Glycine max LOC100801514 – WIT1/2 N-terminal helical bundle domain-containing protein [I1LIN2]

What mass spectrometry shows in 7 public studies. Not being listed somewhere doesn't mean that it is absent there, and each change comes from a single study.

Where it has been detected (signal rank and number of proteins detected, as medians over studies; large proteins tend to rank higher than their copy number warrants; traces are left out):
• root | rank 450 of 5500 (1 study)
• radicle | rank 740 of 3100 (1 study)
• alternative protein food | rank 1000 of 4300 (1 study)
• leaf | rank 1000 of 4500 (2 studies, 700 to 1400)
• tofu | rank 920 of 1300 (1 study)
• seed | rank 2400 of 3500 (1 study)